Title: OVP3 (Os02g0802500 protein) in Oryza sativa

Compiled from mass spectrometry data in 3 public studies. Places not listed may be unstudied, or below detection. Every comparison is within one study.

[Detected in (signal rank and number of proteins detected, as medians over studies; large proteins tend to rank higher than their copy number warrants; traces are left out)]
- cultured cells — #360 of 1900 (1 study)

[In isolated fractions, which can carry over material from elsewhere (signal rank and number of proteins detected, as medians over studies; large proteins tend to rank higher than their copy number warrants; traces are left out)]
- etiolated seedling, plasma membrane — #43 of 1500 (1 study)

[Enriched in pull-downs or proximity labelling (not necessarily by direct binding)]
- pull-downs from native extracts of 2-week-old rice seedlings | pull-down from GPX1-overexpressing line vs wild type | quantified only in GPX1-OE (n=3)